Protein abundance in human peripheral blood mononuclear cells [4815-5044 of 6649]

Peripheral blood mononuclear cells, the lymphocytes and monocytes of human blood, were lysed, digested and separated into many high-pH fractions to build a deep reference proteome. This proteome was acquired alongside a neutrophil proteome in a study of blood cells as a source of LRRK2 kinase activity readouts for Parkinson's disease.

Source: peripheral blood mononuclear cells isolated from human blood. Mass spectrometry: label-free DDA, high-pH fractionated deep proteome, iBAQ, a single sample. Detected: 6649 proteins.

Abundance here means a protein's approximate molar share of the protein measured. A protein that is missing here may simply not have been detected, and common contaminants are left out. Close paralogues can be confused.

gene name,protein,abundance (ppm)
FCGR2B,Low affinity immunoglobulin gamma Fc region receptor II-b,3.5
COMMD6,COMM domain-containing protein 6,3.5
SSNA1,Microtubule nucleation factor SSNA1,3.5
TRMT1L,tRNA (guanine(27)-N(2))-dimethyltransferase,3.5
NFIC,Nuclear factor 1 C-type,3.5
BTN3A1,Butyrophilin subfamily 3 member A1,3.5
TBC1D24,TBC1 domain family member 24,3.5
WDFY2,WD repeat and FYVE domain-containing protein 2,3.5
TRIM40,E3 ubiquitin ligase TRIM40,3.5
CLASRP,CLK4-associating serine/arginine rich protein,3.5
HSD17B7,3-keto-steroid reductase/17-beta-hydroxysteroid dehydrogenase 7,3.4
SNIP1,Smad nuclear-interacting protein 1,3.4
ENAH,Protein enabled homolog,3.4
HS2ST1,Heparan sulfate 2-O-sulfotransferase 1,3.4
LTB4R,Leukotriene B4 receptor 1,3.4
MAD2L1,Mitotic spindle assembly checkpoint protein MAD2A,3.4
CREBBP,CREB-binding protein,3.4
RETREG2,Reticulophagy regulator 2,3.4
TMEM223,Transmembrane protein 223,3.4
ZNF593,Zinc finger protein 593,3.4
PI4KB,Phosphatidylinositol 4-kinase beta,3.4
ELOVL5,Very long chain fatty acid elongase 5,3.4
ZEB2,Zinc finger E-box-binding homeobox 2,3.4
RAD1,Cell cycle checkpoint protein RAD1,3.4
MINDY3,Ubiquitin carboxyl-terminal hydrolase MINDY-3,3.4
MAFG,Transcription factor MafG,3.4
APTX,Aprataxin,3.4
UFSP2,Ufm1-specific protease 2,3.4
BBC3,"Bcl-2-binding component 3, isoforms 1/2",3.4
LSR,Lipolysis-stimulated lipoprotein receptor,3.4
CENPV,Centromere protein V,3.4
CDK17,Cyclin-dependent kinase 17,3.4
ATPAF2,ATP synthase mitochondrial F1 complex assembly factor 2,3.4
ORAI2,Protein orai-2,3.4
SPG7,Mitochondrial inner membrane m-AAA protease component paraplegin,3.4
INTS11,Integrator complex subunit 11,3.4
POLG2,DNA polymerase subunit gamma-2,3.4
JUND,Transcription factor JunD,3.4
GTPBP3,"5-taurinomethyluridine-[tRNA] synthase subunit GTPB3, mitochondrial",3.4
RPUSD2,Pseudouridylate synthase RPUSD2,3.4
FCHO1,F-BAR domain only protein 1,3.3
GNL2,Nucleolar GTP-binding protein 2,3.3
RFX5,DNA-binding protein RFX5,3.3
ACSBG1,Long-chain-fatty-acid--CoA ligase ACSBG1,3.3
NSUN4,5-cytosine rRNA methyltransferase NSUN4,3.3
TARS3,"Threonine--tRNA ligase 2, cytoplasmic",3.3
TRAF2,TNF receptor-associated factor 2,3.3
FBLN1,Fibulin-1,3.3
BRD1,Bromodomain-containing protein 1,3.3
UBP1,Upstream-binding protein 1,3.3
TLN2,Talin-2,3.3
NUP188,Nucleoporin NUP188,3.3
C8G,Complement component C8 gamma chain,3.3
XRCC4,DNA repair protein XRCC4,3.3
PARL,"Presenilin-associated rhomboid-like protein, mitochondrial",3.3
NTAN1,Protein N-terminal asparagine amidohydrolase,3.3
SNX20,Sorting nexin-20,3.3
POP1,Ribonucleases P/MRP protein subunit POP1,3.3
SPRYD7,SPRY domain-containing protein 7,3.3
POLD4,DNA polymerase delta subunit 4,3.3
SMG8,Nonsense-mediated mRNA decay factor SMG8,3.3
STRIP2,Striatin-interacting protein 2,3.3
PWP1,Periodic tryptophan protein 1 homolog,3.3
ELOA,Elongin-A,3.3
PPP2R1B,Serine/threonine-protein phosphatase 2A 65 kDa regulatory subunit A beta isoform,3.3
FAM76B,Protein FAM76B,3.3
RXRA,Retinoic acid receptor RXR-alpha,3.3
HAX1,HCLS1-associated protein X-1,3.3
CCNL1,Cyclin-L1,3.3
NCDN,Neurochondrin,3.3
NOP14,Nucleolar protein 14,3.3
MAP4K5,Mitogen-activated protein kinase kinase kinase kinase 5,3.3
CYTIP,Cytohesin-interacting protein,3.3
XIAP,E3 ubiquitin-protein ligase XIAP,3.2
MIDEAS,Mitotic deacetylase-associated SANT domain protein,3.2
GLA,Alpha-galactosidase A,3.2
SVIL,Supervillin,3.2
IWS1,Protein IWS1 homolog,3.2
TAF9/TAF9B,Transcription initiation factor TFIID subunit 9,3.2
METTL1,tRNA (guanine-N(7)-)-methyltransferase,3.2
APOBEC3F,DNA dC->dU-editing enzyme APOBEC-3F,3.2
MAPKAP1,Target of rapamycin complex 2 subunit MAPKAP1,3.2
MOCS2,Molybdopterin synthase catalytic subunit,3.2
IDS,Iduronate 2-sulfatase,3.2
FBXO6,F-box only protein 6,3.2
RNF13,E3 ubiquitin-protein ligase RNF13,3.2
RILP,Rab-interacting lysosomal protein,3.2
DPH6,Diphthine--ammonia ligase,3.2
OS9,Protein OS-9,3.2
TBX21,T-box transcription factor TBX21,3.2
HOMER2,Homer protein homolog 2,3.2
ZNF146,Zinc finger protein OZF,3.2
MAP4K4,Mitogen-activated protein kinase kinase kinase kinase 4,3.2
ENTPD1,Ectonucleoside triphosphate diphosphohydrolase 1,3.2
TMEM209,Transmembrane protein 209,3.2
BAG3,BAG family molecular chaperone regulator 3,3.2
DNAJC11,DnaJ homolog subfamily C member 11,3.2
MTIF2,"Translation initiation factor IF-2, mitochondrial",3.2
IRS2,Insulin receptor substrate 2,3.2
SELENOS,Selenoprotein S,3.2
GLMN,Glomulin,3.2
THUMPD3,tRNA (guanine(6)-N(2))-methyltransferase THUMP3,3.2
GSTM5,Glutathione S-transferase Mu 5,3.2
RABEPK,Rab9 effector protein with kelch motifs,3.1
WDSUB1,"WD repeat, SAM and U-box domain-containing protein 1",3.1
CEP131,Centrosomal protein of 131 kDa,3.1
ZFY/ZFX,Zinc finger Y-chromosomal protein,3.1
MAN1B1,"Endoplasmic reticulum mannosyl-oligosaccharide 1,2-alpha-mannosidase",3.1
NOL6,Nucleolar protein 6,3.1
PGLYRP2,N-acetylmuramoyl-L-alanine amidase,3.1
IFT25,Intraflagellar transport protein 25 homolog,3.1
GTPBP10,GTP-binding protein 10,3.1
PHF8,Histone lysine demethylase PHF8,3.1
MED1,Mediator of RNA polymerase II transcription subunit 1,3.1
PACS2,Phosphofurin acidic cluster sorting protein 2,3.1
SLC16A5,Monocarboxylate transporter 6,3.1
PIK3IP1,Phosphoinositide-3-kinase-interacting protein 1,3.1
CDK7,Cyclin-dependent kinase 7,3.1
EGLN1,Egl nine homolog 1,3.1
SP2,Transcription factor Sp2,3.1
ZFYVE1,Zinc finger FYVE domain-containing protein 1,3.1
RPP40,Ribonuclease P protein subunit p40,3.1
MIPEP,Mitochondrial intermediate peptidase,3.1
TXNL4A,Thioredoxin-like protein 4A,3.1
GOLT1B,Vesicle transport protein GOT1B,3.1
E2F4,Transcription factor E2F4,3.1
HECTD1,E3 ubiquitin-protein ligase HECTD1,3.1
KCNA3,Potassium voltage-gated channel subfamily A member 3,3.1
CNNM3,Metal transporter CNNM3,3.1
XPO6,Exportin-6,3.1
HBG2/HBG1,Hemoglobin subunit gamma-2,3.1
ING1,Inhibitor of growth protein 1,3.1
SLC6A6,Sodium- and chloride-dependent taurine transporter,3.1
LCMT1,Leucine carboxyl methyltransferase 1,3.1
SPR,Sepiapterin reductase,3.1
MED15,Mediator of RNA polymerase II transcription subunit 15,3.1
ZDHHC5,Palmitoyltransferase ZDHHC5,3
MLLT1,Protein ENL,3
VMAC,Vimentin-type intermediate filament-associated coiled-coil protein,3
EIF4E3,Eukaryotic translation initiation factor 4E type 3,3
DNAAF10,Dynein axonemal assembly factor 10,3
C6,Complement component C6,3
PPP1R10,Serine/threonine-protein phosphatase 1 regulatory subunit 10,3
SLC9A6,Sodium/hydrogen exchanger 6,3
TMEM245,Transmembrane protein 245,3
HPX,Hemopexin,3
BRD7,Bromodomain-containing protein 7,3
ERI1,3'-5' exoribonuclease 1,3
MTMR1,Phosphatidylinositol-3-phosphate phosphatase MTMR1,3
C1QC,Complement C1q subcomponent subunit C,3
WRNIP1,ATPase WRNIP1,3
MAP1A,Microtubule-associated protein 1A,3
KYAT1,Kynurenine--oxoglutarate transaminase 1,3
INTS9,Integrator complex subunit 9,3
ANGEL2,Protein angel homolog 2,3
PRDM10,PR domain zinc finger protein 10,3
TAMM41,"Phosphatidate cytidylyltransferase, mitochondrial",3
SLC35B2,Adenosine 3'-phospho 5'-phosphosulfate transporter 1,3
CDC27,Cell division cycle protein 27 homolog,3
IRF8,Interferon regulatory factor 8,3
IL17RA,Interleukin-17 receptor A,3
CFAP410,Cilia- and flagella-associated protein 410,3
AKAP9,A-kinase anchor protein 9,3
COL6A1,Collagen alpha-1(VI) chain,3
TMEM87A,Transmembrane protein 87A,3
NACC1,Nucleus accumbens-associated protein 1,3
CDK12,Cyclin-dependent kinase 12,3
CHST12,Carbohydrate sulfotransferase 12,3
PXMP2,Peroxisomal membrane protein 2,3
ACBD6,Acyl-CoA-binding domain-containing protein 6,3
LRRC8C,Volume-regulated anion channel subunit LRRC8C,2.9
POLR1F,DNA-directed RNA polymerase I subunit RPA43,2.9
NOC3L,Nucleolar complex protein 3 homolog,2.9
SPRYD4,SPRY domain-containing protein 4,2.9
CRTAP,Cartilage-associated protein,2.9
SIAE,Sialate O-acetylesterase,2.9
PIP4P1,"Type 1 phosphatidylinositol 4,5-bisphosphate 4-phosphatase",2.9
LAMA4,Laminin subunit alpha-4,2.9
ANKLE2,Ankyrin repeat and LEM domain-containing protein 2,2.9
MED25,Mediator of RNA polymerase II transcription subunit 25,2.9
CCDC88C,Protein Daple,2.9
WDFY4,WD repeat- and FYVE domain-containing protein 4,2.9
SH2D3C,SH2 domain-containing protein 3C,2.9
IRAK1,Interleukin-1 receptor-associated kinase 1,2.9
DICER1,Endoribonuclease Dicer,2.9
PLCB4,"1-phosphatidylinositol 4,5-bisphosphate phosphodiesterase beta-4",2.9
HIP1R,Huntingtin-interacting protein 1-related protein,2.9
PATL1,Protein PAT1 homolog 1,2.9
ZNF24,Zinc finger protein 24,2.9
TOE1,Target of EGR1 protein 1,2.9
RALGAPB,Ral GTPase-activating protein subunit beta,2.9
AMT,"Aminomethyltransferase, mitochondrial",2.9
BAZ1A,Bromodomain adjacent to zinc finger domain protein 1A,2.9
QTRT1,Queuine tRNA-ribosyltransferase catalytic subunit 1,2.9
LY6G6D,Lymphocyte antigen 6 family member G6D,2.9
TOR3A,Torsin-3A,2.9
SLAMF1,Signaling lymphocytic activation molecule,2.9
PHACTR4,Phosphatase and actin regulator 4,2.9
USP48,Ubiquitin carboxyl-terminal hydrolase 48,2.9
KXD1,KxDL motif-containing protein 1,2.9
ABAT,"4-aminobutyrate aminotransferase, mitochondrial",2.9
RCOR1,REST corepressor 1,2.9
CPM,Carboxypeptidase M,2.9
TMUB2,Transmembrane and ubiquitin-like domain-containing protein 2,2.9
SHARPIN,Sharpin,2.9
TMF1,TATA element modulatory factor,2.8
CNTNAP3/CNTNAP3B,Contactin-associated protein-like 3,2.8
WDR3,WD repeat-containing protein 3,2.8
CDK1,Cyclin-dependent kinase 1,2.8
B3GNT2,"N-acetyllactosaminide beta-1,3-N-acetylglucosaminyltransferase 2",2.8
STEEP1,STING ER exit protein,2.8
ERCC4,DNA repair endonuclease XPF,2.8
CETP,Cholesteryl ester transfer protein,2.8
DNM3,Dynamin-3,2.8
BRAT1,Integrator complex assembly factor BRAT1,2.8
TRMT1,tRNA (guanine(26)-N(2))-dimethyltransferase,2.8
KDM2A,Lysine-specific demethylase 2A,2.8
GTF3C3,General transcription factor 3C polypeptide 3,2.8
SYF2,Pre-mRNA-splicing factor SYF2,2.8
ERCC2,General transcription and DNA repair factor IIH helicase subunit XPD,2.8
SLC35B3,Adenosine 3'-phospho 5'-phosphosulfate transporter 2,2.8
MTHFD2,"Bifunctional methylenetetrahydrofolate dehydrogenase/cyclohydrolase, mitochondrial",2.8
CEP350,Centrosome-associated protein 350,2.8
TRDC,T cell receptor delta constant,2.8
SLC66A2,Solute carrier family 66 member 2,2.8
AFM,Afamin,2.8
PAK4,Serine/threonine-protein kinase PAK 4,2.8
PARP12,Protein mono-ADP-ribosyltransferase PARP12,2.8
CCDC86,Coiled-coil domain-containing protein 86,2.8
TAF6,Transcription initiation factor TFIID subunit 6,2.8